# ndufa12 NADH dehydrogenase [ubiquinone] 1 alpha subcomplex subunit 12, Danio rerio [Q498W6]

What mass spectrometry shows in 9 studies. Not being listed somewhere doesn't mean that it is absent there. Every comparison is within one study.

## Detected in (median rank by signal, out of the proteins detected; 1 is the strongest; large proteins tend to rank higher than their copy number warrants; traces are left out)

  ventricle	#370 of 5000 (1 study)
  atrium	#440 of 5300 (1 study)
  larval trunk	#910 of 5700 (1 study)
  heart	#440 of 1200 (1 study)
  endothelial cells	#800 of 2000 (1 study)
  liver	#1900 of 5200 (1 study)
  eye	#1500 of 2700 (1 study)
  PAC2 cells	#2600 of 6400 (1 study)
  sperm	#2400 of 4700 (1 study)
  embryo	#2600 of 3800 (1 study)

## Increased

  day 14 (stationary phase) vs day 8 (exponential phase), in zebrafish PAC2 embryonic cell line cultured cells: 1.6× (n=4)
  day 28 (late stationary phase) vs day 4 (early exponential phase), in zebrafish PAC2 embryonic cell line cultured cells: 1.6× (n=3)